**SCO6607 (SAM-dependent methyltransferase), Streptomyces coelicolor**

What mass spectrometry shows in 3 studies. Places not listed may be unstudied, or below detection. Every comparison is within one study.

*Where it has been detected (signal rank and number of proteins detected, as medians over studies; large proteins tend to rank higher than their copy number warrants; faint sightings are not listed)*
* cultured cells	#1000 of 1800 (2 studies, 660 to 1300)

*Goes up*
* strain 2H1A vs wild type, in Streptomyces coelicolor colonies grown on SFM agar: quantified only in 2H1A (n=3)
* strain 2H1I vs wild type, in Streptomyces coelicolor colonies grown on SFM agar: quantified only in 2H1I (n=3)
* strain 8H1B vs wild type, in Streptomyces coelicolor colonies grown on SFM agar: quantified only in 8H1B (n=3)
* strain 9H1A vs wild type, in Streptomyces coelicolor colonies grown on SFM agar: quantified only in 9H1A (n=3)
* strain 9H1B vs wild type, in Streptomyces coelicolor colonies grown on SFM agar: quantified only in 9H1B (n=3)

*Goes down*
* M1152 vs M145 at 33 h after inoculation, in mycelium of Streptomyces coelicolor M1152 from batch fermentations vs mycelium of Streptomyces coelicolor M145 from batch fermentations: 1.9× (n=3)